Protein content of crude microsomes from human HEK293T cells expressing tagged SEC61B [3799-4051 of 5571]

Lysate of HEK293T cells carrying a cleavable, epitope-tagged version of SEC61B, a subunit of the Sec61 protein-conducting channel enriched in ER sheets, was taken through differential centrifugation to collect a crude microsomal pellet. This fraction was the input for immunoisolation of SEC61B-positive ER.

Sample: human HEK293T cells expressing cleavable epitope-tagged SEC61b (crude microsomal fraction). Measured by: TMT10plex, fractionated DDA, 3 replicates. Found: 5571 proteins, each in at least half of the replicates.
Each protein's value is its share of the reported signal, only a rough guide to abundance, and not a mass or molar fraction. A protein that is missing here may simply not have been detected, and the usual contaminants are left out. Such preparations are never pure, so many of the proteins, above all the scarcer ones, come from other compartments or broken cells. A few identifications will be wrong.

gene	description	amount (ppm)	known_location
CDC20	Cell division cycle protein 20 homolog	14	cytoplasm and cytoskeleton
THOC6	THO complex subunit 6	14	nucleus
SIRT1	NAD-dependent protein deacetylase sirtuin-1	14	nucleus and pml body
VPS26B	Vacuolar protein sorting-associated protein 26B	14	cytoplasm and membrane
EXOC7	Exocyst complex component 7	14	cytoplasm and cytosol
MPDU1	Mannose-P-dolichol utilization defect 1 protein	14	membrane
KBTBD7	Kelch repeat and BTB domain-containing protein 7	14	cytoplasm and nucleus
PAFAH1B2	Platelet-activating factor acetylhydrolase IB subunit alpha2	14	cytoplasm
SMAP2	Stromal membrane-associated protein 2	14	cytoplasm
PEPD	Xaa-Pro dipeptidase	14	
TLE3	Transducin-like enhancer protein 3	14	nucleus
RCOR1	REST corepressor 1	14	nucleus
PANK2	Pantothenate kinase 2, mitochondrial	14	mitochondrion and nucleus
NEDD1	Protein NEDD1	14	cytoplasm and cytoskeleton
YPEL5	Protein yippee-like 5	14	nucleus and cytoplasm
EXOC3	Exocyst complex component 3	14	cytoplasm and perinuclear region
NPLOC4	Nuclear protein localization protein 4 homolog	14	cytoplasm and cytosol
FAM171A1	Protein FAM171A1	14	cell membrane
IFT74	Intraflagellar transport protein 74 homolog	14	cell projection and cilium
DR1	Protein Dr1	14	nucleus
NUTF2	Nuclear transport factor 2	14	cytoplasm and cytosol
DCXR	L-xylulose reductase	14	membrane
KCTD10	BTB/POZ domain-containing adapter for CUL3-mediated RhoA degradation protein 3	14	nucleus
PHPT1	14 kDa phosphohistidine phosphatase	14	cytoplasm
CD109	CD109 antigen	14	cell membrane
H6PD	GDH/6PGL endoplasmic bifunctional protein	14	endoplasmic reticulum
SSX2IP	Afadin- and alpha-actinin-binding protein	14	cell junction and adherens junction
TMEM209	Transmembrane protein 209	14	membrane and nucleus
NUMB	Protein numb homolog	14	cell membrane and endosome membrane
ZNF503	Zinc finger protein 503	14	nucleus
NUDCD2	NudC domain-containing protein 2	14	chromosome and centromere
ATG101	Autophagy-related protein 101	14	cytoplasm and preautophagosomal structure
HLA-E	HLA class I histocompatibility antigen, alpha chain E	14	cell membrane and Golgi
RAB23	Ras-related protein Rab-23	14	cell membrane and cytoplasm
GK	Glycerol kinase	14	mitochondrion and nucleus
CDC23	Cell division cycle protein 23 homolog	14	
NPC1	NPC intracellular cholesterol transporter 1	14	late endosome membrane and lysosome
KNTC1	Kinetochore-associated protein 1	14	cytoplasm and nucleus
SHMT1	Serine hydroxymethyltransferase, cytosolic	14	cytoplasm
EFR3A	Protein EFR3 homolog A	14	cell membrane and cytoplasm
CISD1	CDGSH iron-sulfur domain-containing protein 1	14	mitochondrion
KLHL9	Kelch-like protein 9	14	
NOPCHAP1	NOP protein chaperone 1	14	nucleus
SBF1	Myotubularin-related protein 5	14	cytoplasm and perinuclear region
AAMP	Angio-associated migratory cell protein	14	cell membrane and cytoplasm
EEFSEC	Selenocysteine-specific elongation factor	14	cytoplasm and nucleus
CNTLN	Centlein	14	cytoplasm and cytoskeleton
RGS19	Regulator of G-protein signaling 19	14	membrane
LMBR1	Limb region 1 protein homolog	14	membrane
EI24	Etoposide-induced protein 2.4 homolog	14	nucleus and cytoplasm
DCAF10	DDB1- and CUL4-associated factor 10	14	
VPS36	Vacuolar protein-sorting-associated protein 36	14	cytoplasm and endosome
TACC2	Transforming acidic coiled-coil-containing protein 2	14	cytoplasm and nucleus
PAM	Peptidyl-glycine alpha-amidating monooxygenase	14	cytoplasmic vesicle and secretory vesicle membrane
CLNS1A	Methylosome subunit pICln	14	cytoplasm and cytosol
RWDD1	RWD domain-containing protein 1	14	
MRPL20	Large ribosomal subunit protein bL20m	14	mitochondrion
TRUB1	Pseudouridylate synthase TRUB1	14	nucleus and cytoplasm
CES2	Cocaine esterase	14	endoplasmic reticulum
TBCK	TBC domain-containing protein kinase-like protein	14	cytoplasm and cytoskeleton
KDM4C	Lysine-specific demethylase 4C	14	nucleus
SEMA3D	Semaphorin-3D	14	secreted
ZFP91	E3 ubiquitin-protein ligase ZFP91	14	nucleus
SIK2	Serine/threonine-protein kinase SIK2	14	cytoplasm and endoplasmic reticulum
NEK1	Serine/threonine-protein kinase Nek1	14	nucleus and cytoplasm
MAPK14	Mitogen-activated protein kinase 14	14	cytoplasm and nucleus
IFT70A	Intraflagellar transport protein 70A	14	cell projection and cilium
DCBLD1	Discoidin, CUB and LCCL domain-containing protein 1	14	membrane
PSMG1	Proteasome assembly chaperone 1	13	cytoplasm and endoplasmic reticulum
SLC20A2	Sodium-dependent phosphate transporter 2	13	cell membrane and apical cell membrane
OSBPL10	Oxysterol-binding protein-related protein 10	13	cytoplasm and cytoskeleton
NT5C2	Cytosolic purine 5'-nucleotidase	13	cytoplasm and cytosol
LRRC42	Leucine-rich repeat-containing protein 42	13	
ACOT9	Acyl-coenzyme A thioesterase 9, mitochondrial	13	mitochondrion
PLA2G4A	Cytosolic phospholipase A2	13	cytoplasm and Golgi
POMGNT2	Protein O-linked-mannose beta-1,4-N-acetylglucosaminyltransferase 2	13	endoplasmic reticulum
MCC	Colorectal mutant cancer protein	13	cell membrane and cell projection
SCPEP1	Retinoid-inducible serine carboxypeptidase	13	secreted
VPS13B	Intermembrane lipid transfer protein VPS13B	13	recycling endosome membrane and cytoplasmic vesicle
DIS3L2	DIS3-like exonuclease 2	13	cytoplasm and p-body
UBXN7	UBX domain-containing protein 7	13	nucleus
BSDC1	BSD domain-containing protein 1	13	
MARS2	Methionine--tRNA ligase, mitochondrial	13	mitochondrion
TRPM7	Transient receptor potential cation channel subfamily M member 7	13	cell membrane and cytoplasmic vesicle membrane
ODF2	Outer dense fiber protein 2	13	cytoplasm and cytoskeleton
SEPTIN5	Septin-5	13	cytoplasm and cytoskeleton
DNAJC14	DnaJ homolog subfamily C member 14	13	endoplasmic reticulum
MRPS23	Small ribosomal subunit protein mS23	13	mitochondrion
UFM1	Ubiquitin-fold modifier 1	13	nucleus and cytoplasm
BCLAF3	BCLAF1 and THRAP3 family member 3	13	mitochondrion
RRM2B	Ribonucleoside-diphosphate reductase subunit M2 B	13	cytoplasm and nucleus
SEC31A	Protein transport protein Sec31A	13	cytoplasm and cytoplasmic vesicle
FUT8	Alpha-(1,6)-fucosyltransferase	13	Golgi
LZTS2	Leucine zipper putative tumor suppressor 2	13	cytoplasm and cytoskeleton
PRKG1	cGMP-dependent protein kinase 1	13	cytoplasm
FTO	Alpha-ketoglutarate-dependent dioxygenase FTO	13	nucleus and cytoplasm
CROT	Peroxisomal carnitine O-octanoyltransferase	13	peroxisome
GPD2	Glycerol-3-phosphate dehydrogenase, mitochondrial	13	mitochondrion
PATL1	Protein PAT1 homolog 1	13	cytoplasm and p-body
ERCC3	General transcription and DNA repair factor IIH helicase/translocase subunit XPB	13	nucleus
DLGAP4	Disks large-associated protein 4	13	membrane
GOSR1	Golgi SNAP receptor complex member 1	13	Golgi
PEBP1	Phosphatidylethanolamine-binding protein 1	13	cytoplasm
FMNL3	Formin-like protein 3	13	cytoplasm and cell membrane
PAWR	PRKC apoptosis WT1 regulator protein	13	cytoplasm and nucleus
HMG20A	High mobility group protein 20A	13	nucleus
SEC24A	Protein transport protein Sec24A	13	cytoplasmic vesicle and copii-coated vesicle membrane
YRDC	Threonylcarbamoyl-AMP synthase	13	cytoplasm and mitochondrion
RACGAP1	Rac GTPase-activating protein 1	13	nucleus and cytoplasm
GMPPA	Mannose-1-phosphate guanylyltransferase regulatory subunit alpha	13	cytoplasm
CCDC136	Coiled-coil domain-containing protein 136	13	cytoplasmic vesicle and secretory vesicle
PRORP	Mitochondrial ribonuclease P catalytic subunit	13	mitochondrion
FAM136A	Protein FAM136A	13	
STOM	Stomatin	13	cell membrane and cytoplasm
UBLCP1	Ubiquitin-like domain-containing CTD phosphatase 1	13	nucleus
RBM33	RNA-binding protein 33	13	nucleus and cytoplasm
SNAP47	Synaptosomal-associated protein 47	13	endomembrane system and cytoplasm
PHF2	Lysine-specific demethylase PHF2	13	nucleus and nucleolus
DHDDS	Dehydrodolichyl diphosphate synthase complex subunit DHDDS	13	endoplasmic reticulum
RNPS1	RNA-binding protein with serine-rich domain 1	13	nucleus and cytoplasm
KCTD3	BTB/POZ domain-containing protein KCTD3	13	cell membrane
ARMC6	Armadillo repeat-containing protein 6	13	
SRGAP2	SLIT-ROBO Rho GTPase-activating protein 2	13	cell membrane and cell projection
TIAL1	Nucleolysin TIAR	13	nucleus and cytoplasm
ARHGEF26	Rho guanine nucleotide exchange factor 26	13	cell projection and ruffle
ELF1	ETS-related transcription factor Elf-1	13	nucleus
N4BP3	NEDD4-binding protein 3	13	cytoplasmic vesicle and cell projection
UBE2K	Ubiquitin-conjugating enzyme E2 K	13	cytoplasm
EPHB4	Ephrin type-B receptor 4	13	cell membrane
RAPGEF6	Rap guanine nucleotide exchange factor 6	13	cytoplasm and cell membrane
ARID1B	AT-rich interactive domain-containing protein 1B	13	nucleus
ANKZF1	tRNA endonuclease ANKZF1	13	cytoplasm
B2M	Beta-2-microglobulin	13	secreted and cell surface
PRKAA1	5'-AMP-activated protein kinase catalytic subunit alpha-1	13	cytoplasm and nucleus
IPO8	Importin-8	13	cytoplasm and nucleus
TMCC3	Transmembrane and coiled-coil domain protein 3	13	endoplasmic reticulum
POLA2	DNA polymerase alpha subunit B	13	nucleus
NDST1	Bifunctional heparan sulfate N-deacetylase/N-sulfotransferase 1	13	Golgi
ARFGAP1	ADP-ribosylation factor GTPase-activating protein 1	13	cytoplasm and Golgi
TFE3	Transcription factor E3	13	cytoplasm and cytosol
PDCL	Phosducin-like protein	13	cell projection and cilium
MAP1S	Microtubule-associated protein 1S	13	nucleus and cytoplasm
GABARAPL2	Gamma-aminobutyric acid receptor-associated protein-like 2	13	cytoplasmic vesicle and autophagosome
IMPA2	Inositol monophosphatase 2	13	cytoplasm
CCNDBP1	Cyclin-D1-binding protein 1	13	cytoplasm and nucleus
ARHGAP18	Rho GTPase-activating protein 18	13	cytoplasm
YIF1B	Protein YIF1B	13	endoplasmic reticulum and Golgi
MRPL16	Large ribosomal subunit protein uL16m	13	mitochondrion
FAIM	Fas apoptotic inhibitory molecule 1	13	cytoplasm
COL6A2	Collagen alpha-2(VI) chain	13	secreted and extracellular space
CRABP2	Cellular retinoic acid-binding protein 2	13	cytoplasm and endoplasmic reticulum
TAB1	TGF-beta-activated kinase 1 and MAP3K7-binding protein 1	13	cytoplasm and cytosol
ARL2	ADP-ribosylation factor-like protein 2	13	mitochondrion and cytoplasm
RPGRIP1L	Protein fantom	13	cytoplasm and cytoskeleton
PCK2	Phosphoenolpyruvate carboxykinase [GTP], mitochondrial	13	mitochondrion
QKI	KH domain-containing RNA-binding protein QKI	13	nucleus and cytoplasm
VPS33A	Vacuolar protein sorting-associated protein 33A	13	cytoplasmic vesicle and late endosome membrane
MED24	Mediator of RNA polymerase II transcription subunit 24	13	nucleus
CARM1	Histone-arginine methyltransferase CARM1	13	nucleus and cytoplasm
DDX49	Probable ATP-dependent RNA helicase DDX49	13	nucleus and nucleolus
CDV3	Protein CDV3 homolog	13	cytoplasm
POLG	DNA polymerase subunit gamma-1	13	mitochondrion
ATP9A	Probable phospholipid-transporting ATPase IIA	13	early endosome membrane and recycling endosome membrane
ARHGAP10	Rho GTPase-activating protein 10	13	cytoplasm and perinuclear region
UCK2	Uridine-cytidine kinase 2	13	
PURA	Transcriptional activator protein Pur-alpha	13	nucleus
VANGL2	Vang-like protein 2	13	cell membrane
TTC28	Tetratricopeptide repeat protein 28	13	cytoplasm and cytoskeleton
GAA	Lysosomal alpha-glucosidase	13	lysosome
DIXDC1	Dixin	13	cell junction and focal adhesion
ALG13	UDP-N-acetylglucosamine transferase subunit ALG13	13	endoplasmic reticulum
ABCB7	Iron-sulfur clusters transporter ABCB7, mitochondrial	12	mitochondrion
RRM2	Ribonucleoside-diphosphate reductase subunit M2	12	cytoplasm and nucleus
SLC9A6	Sodium/hydrogen exchanger 6	12	endosome membrane and recycling endosome membrane
ADGRV1	Adhesion G-protein coupled receptor V1	12	cell membrane and cell projection
LIMD1	LIM domain-containing protein 1	12	cytoplasm and nucleus
PIGU	GPI-anchor transamidase component PIGU	12	endoplasmic reticulum
TP53RK	EKC/KEOPS complex subunit TP53RK	12	cytoplasm and nucleus
TBC1D9B	TBC1 domain family member 9B	12	membrane
PGP	Glycerol-3-phosphate phosphatase	12	
ZNHIT3	Zinc finger HIT domain-containing protein 3	12	cytoplasm and nucleus
MRPS18B	Small ribosomal subunit protein mS40	12	mitochondrion
ARAF	Serine/threonine-protein kinase A-Raf	12	
PRPSAP1	Phosphoribosyl pyrophosphate synthase-associated protein 1	12	
DHX35	Probable ATP-dependent RNA helicase DHX35	12	
POLQ	DNA polymerase theta	12	nucleus and chromosome
EGFL7	Epidermal growth factor-like protein 7	12	secreted and extracellular space
MEAF6	Chromatin modification-related protein MEAF6	12	nucleus and nucleolus
PARP16	Protein mono-ADP-ribosyltransferase PARP16	12	endoplasmic reticulum
FGFR1OP2	FGFR1 oncogene partner 2	12	cytoplasm
BACH1	Transcription regulator protein BACH1	12	nucleus
DUSP11	RNA/RNP complex-1-interacting phosphatase	12	nucleus
FAM8A1	Protein FAM8A1	12	membrane
MOB1B	MOB kinase activator 1B	12	cytoplasm and nucleus
VPS25	Vacuolar protein-sorting-associated protein 25	12	cytoplasm and endosome membrane
NOTCH1	Neurogenic locus notch homolog protein 1	12	cell membrane and late endosome membrane
ECHDC1	Ethylmalonyl-CoA decarboxylase	12	cytoplasm and cytosol
MSH3	DNA mismatch repair protein Msh3	12	
ANKRD28	Serine/threonine-protein phosphatase 6 regulatory ankyrin repeat subunit A	12	nucleus and nucleoplasm
RPIA	Ribose-5-phosphate isomerase	12	
COPE	Coatomer subunit epsilon	12	cytoplasm and Golgi
POGLUT1	Protein O-glucosyltransferase 1	12	endoplasmic reticulum
BABAM2	BRISC and BRCA1-A complex member 2	12	cytoplasm and nucleus
PPP1R3F	Protein phosphatase 1 regulatory subunit 3F	12	membrane
HECTD3	E3 ubiquitin-protein ligase HECTD3	12	cytoplasm and perinuclear region
GCAT	2-amino-3-ketobutyrate coenzyme A ligase, mitochondrial	12	mitochondrion and nucleus
PIGA	Phosphatidylinositol N-acetylglucosaminyltransferase subunit A	12	endoplasmic reticulum
ARL13B	ADP-ribosylation factor-like protein 13B	12	cell projection and cilium membrane
ING5	Inhibitor of growth protein 5	12	nucleus and chromosome
KDM4B	Lysine-specific demethylase 4B	12	nucleus
UACA	Uveal autoantigen with coiled-coil domains and ankyrin repeats	12	nucleus and cytoplasm
PKD2	Polycystin-2	12	cell projection and cilium membrane
TICRR	Treslin	12	nucleus
MRPL40	Large ribosomal subunit protein mL40	12	mitochondrion
PHACTR4	Phosphatase and actin regulator 4	12	cytoplasm and cell projection
COASY	Bifunctional coenzyme A synthase	12	cytoplasm and mitochondrion
ABHD6	Monoacylglycerol lipase ABHD6	12	late endosome membrane and lysosome
MRPL58	Large ribosomal subunit protein mL62	12	mitochondrion
TMX4	Thioredoxin-related transmembrane protein 4	12	nucleus and endoplasmic reticulum
ACAA2	3-ketoacyl-CoA thiolase, mitochondrial	12	mitochondrion
MRPL53	Large ribosomal subunit protein mL53	12	mitochondrion
FLRT3	Leucine-rich repeat transmembrane protein FLRT3	12	cell membrane and presynaptic cell membrane
NBN	Nibrin	12	nucleus and chromosome
ZNF384	Zinc finger protein 384	12	nucleus
CRKL	Crk-like protein	12	
FRRS1	Ferric-chelate reductase 1	12	membrane
SLC5A6	Sodium-dependent multivitamin transporter	12	cell membrane and apical cell membrane
QSOX1	Sulfhydryl oxidase 1	12	Golgi and secreted
AGAP3	Arf-GAP with GTPase, ANK repeat and PH domain-containing protein 3	12	cytoplasm
TRIM44	Tripartite motif-containing protein 44	12	
TM9SF1	Transmembrane 9 superfamily member 1	12	lysosome and cytoplasmic vesicle
MED8	Mediator of RNA polymerase II transcription subunit 8	12	nucleus
WDR91	WD repeat-containing protein 91	12	early endosome membrane and late endosome membrane
CAV1	Caveolin-1	12	Golgi and cell membrane
SLC25A1	Tricarboxylate transport protein, mitochondrial	12	mitochondrion
CBX2	Chromobox protein homolog 2	12	nucleus and chromosome
LSM3	U6 snRNA-associated Sm-like protein LSm3	12	nucleus
TCEA1	Transcription elongation factor A protein 1	12	nucleus
TYK2	Non-receptor tyrosine-protein kinase TYK2	12	
TMCO3	Transmembrane and coiled-coil domain-containing protein 3	12	membrane
RNF145	RING finger protein 145	12	endoplasmic reticulum
UBN1	Ubinuclein-1	12	nucleus and nucleoplasm
TSC1	Hamartin	12	lysosome and cytoplasm
TOPBP1	DNA topoisomerase 2-binding protein 1	12	nucleus and chromosome
AGTRAP	Type-1 angiotensin II receptor-associated protein	12	endoplasmic reticulum and Golgi
CHLSN	Protein cholesin	12	secreted
DACH1	Dachshund homolog 1	12	nucleus
MTMR1	Phosphatidylinositol-3-phosphate phosphatase MTMR1	12	cell membrane and cytoplasm
DAAM1	Disheveled-associated activator of morphogenesis 1	12	cytoplasm and cytoskeleton
SLC41A3	Solute carrier family 41 member 3	12	mitochondrion
ERCC1	DNA excision repair protein ERCC-1	12	nucleus and cytoplasm
PEF1	Peflin	12	cytoplasm and endoplasmic reticulum
ERCC4	DNA repair endonuclease XPF	12	nucleus and chromosome